**Arabidopsis thaliana Protein phosphatase inhibitor 2 (I-2)**

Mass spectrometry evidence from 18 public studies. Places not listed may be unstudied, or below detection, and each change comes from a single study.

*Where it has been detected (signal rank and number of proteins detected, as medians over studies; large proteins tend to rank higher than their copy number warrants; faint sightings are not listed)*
- whole plant: #1600 of 7700 (2 studies, 1400 to 1800)
- root: #2300 of 6600 (3 studies, 2100 to 2800)
- mature pollen: #1700 of 3700 (1 study)
- dry seed: #1500 of 2800 (1 study)
- seedling: #2300 of 5600 (8 studies, middle half 1700 to 2700)
- cell suspension culture: #2400 of 4800 (1 study)
- shoot: #3000 of 6000 (3 studies, 2500 to 3200)
- leaf epidermis: #2500 of 3700 (1 study)
- leaf: #3000 of 4300 (1 study)
- seed: #5400 of 7800 (1 study)

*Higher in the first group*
- nitrogen starvation vs control with nitrogen [Arabidopsis thaliana Col-0 plants]: 1.7× (n=4)
- nitrogen starvation vs control with nitrogen, in atg5 knockout [Arabidopsis thaliana plants]: 1.8× (n=4)

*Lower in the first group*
- 48 h phosphate resupply vs continued phosphate starvation [roots of Arabidopsis thaliana seedlings]: 2.2× (n=4)
- 48 h white light vs 0 h (etiolated) [whole seedlings of Arabidopsis thaliana Col-0 grown 3 days in the dark]: 2.3× (n=3)
- lon1-1 mutant vs wild type Col-0 [8-day-old dark-grown seedlings of Arabidopsis thaliana]: 1.5× (n=3)